# LASP1 (LIM and SH3 domain protein 1), Canis lupus [J9P3M1]

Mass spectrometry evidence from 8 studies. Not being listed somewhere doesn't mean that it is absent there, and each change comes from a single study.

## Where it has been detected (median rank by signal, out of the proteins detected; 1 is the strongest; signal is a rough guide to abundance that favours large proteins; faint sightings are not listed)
  endothelial colony-forming cells | rank 210 of 7200 (1 study)
  mammary tumor | rank 280 of 2000 (1 study)
  SI-6 cells (Canis lupus familiaris with Influenza A virus) | rank 280 of 1300 (1 study)
  MDCK cells (Canis lupus familiaris with Influenza A virus) | rank 290 of 1300 (1 study)

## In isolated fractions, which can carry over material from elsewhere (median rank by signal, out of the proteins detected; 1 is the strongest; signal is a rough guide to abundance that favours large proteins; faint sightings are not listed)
  MDCK cells, extracellular vesicles | rank 200 of 780 (1 study)
  distal colon, mucus | rank 630 of 3600 (1 study)
  ileum, mucus | rank 710 of 3100 (1 study)
  jejunum, mucus | rank 760 of 3500 (1 study)
  duodenum, mucus | rank 800 of 3300 (1 study)
  proximal colon, mucus | rank 790 of 3200 (1 study)

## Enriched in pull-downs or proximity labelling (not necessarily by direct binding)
  OSBP-TurboID vs wild-type cells without TurboID, in streptavidin pull-downs from canine MDCK cells stably expressing OSBP-TurboID-HA vs streptavidin pull-downs from wild-type canine MDCK cells without TurboID: 9.1x (n=3)
  claudin 7 pull-down vs GFP alone, in anti-GFP pull-downs from MDCK-C7 cells expressing tagged human claudins or GFP: 3.1x (n=4)
  Pals1-APEX2-EGFP with H2O2 (0 min) vs no-peroxide control, in streptavidin pull-downs of APEX2 proximity-labelled proteins from MDCK-II cells: 56x (n=3)
  Pals1-APEX2-EGFP (0 min) vs NES-APEX2 control, in streptavidin pull-downs of APEX2 proximity-labelled proteins from MDCK-II cells: 3.1x (n=4)